Kctd21 – BTB/POZ domain-containing protein KCTD21, Mus musculus

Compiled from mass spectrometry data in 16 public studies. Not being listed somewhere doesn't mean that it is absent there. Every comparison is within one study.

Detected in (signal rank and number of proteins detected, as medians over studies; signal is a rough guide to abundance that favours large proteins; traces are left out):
spinal cord stem cell cultures	no. 2900 of 7700 (1 study)
microglia	no. 3900 of 7200 (2 studies, 3700 to 4200)
cultured microglia	no. 3900 of 7000 (1 study)
hippocampus	no. 3900 of 6600 (2 studies, 3800 to 3900)
cerebral cortex	no. 4200 of 7100 (2 studies, 3800 to 4600)
liver	no. 4000 of 6400 (3 studies, 3900 to 4400)
spinal cord	no. 4300 of 6900 (1 study)
subcutaneous adipose tissue	no. 5100 of 8700 (1 study)
visceral adipose tissue	no. 5200 of 8700 (1 study)
hippocampal neurons	no. 5100 of 8000 (1 study)
spinal cord macrophages	no. 5500 of 8400 (1 study)
brain	no. 6300 of 9400 (1 study)

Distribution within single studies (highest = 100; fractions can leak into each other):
microglia 100, cultured microglia 94, BV-2 cells 17

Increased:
Compound 27 Elovl1 inhibitor (7 days) vs vehicle [membrane fraction of bone marrow cells from INR leukemic mice co-cultured with bone marrow endothelial cells]: 1.8× (n=3)
hepatocyte-specific Atg7 knockout vs control [cytoplasmic fraction of livers from 3-month-old C57BL/6 mice]: 3×
hepatocyte Atg7 knockout with p62 S351A vs control [cytoplasmic fraction of livers from 3-month-old C57BL/6 mice]: 2.2×

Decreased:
wild-type C. rodentium-attached cells (6 dpi) vs uninfected [EpCAM+ colonic epithelial cells sorted from distal colon of C57BL/6 mice]: 2× (n=3)
CRM12 C. rodentium-attached cells (6 dpi) vs uninfected [EpCAM+ colonic epithelial cells sorted from distal colon of C57BL/6 mice]: 2.1× (n=3)
p62 T352A knock-in vs p62 wild type, both with hepatocyte Atg7 knockout [cytoplasmic fraction of livers from 3-month-old C57BL/6 mice]: 2.7×